== Metabolic effect of acid-etched versus plain titanium on rat mesenchymal stem cells ==

Rat bone mesenchymal stem cells were cultured for a week on titanium foil either left plain or roughened by hydrofluoric and sulfuric acid etching. Etching changes surface topography and chemistry, which can influence how stem cells attach and differentiate. Central carbon metabolites were measured by targeted LC-MS/MS.

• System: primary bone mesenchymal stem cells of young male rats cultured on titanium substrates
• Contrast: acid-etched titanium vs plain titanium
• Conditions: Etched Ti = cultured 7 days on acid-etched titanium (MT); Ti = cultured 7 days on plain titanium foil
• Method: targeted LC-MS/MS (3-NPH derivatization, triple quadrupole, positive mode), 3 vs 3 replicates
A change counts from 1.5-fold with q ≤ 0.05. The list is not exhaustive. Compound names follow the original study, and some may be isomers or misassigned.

Of 39 compounds tested, none was higher and 2 lower in “Etched Ti” than in “Ti”.

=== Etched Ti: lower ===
• Methylmalonic acid — 1.9×
• Lipoic acid — 1.7×

Methylmalonic acid and lipoic acid are the two rows that come out lower on the etched surface, both by less than twofold. Both are minor species, and the methylmalonic acid drop is not seen on the coated surfaces built on etched titanium, so this small difference should be read cautiously.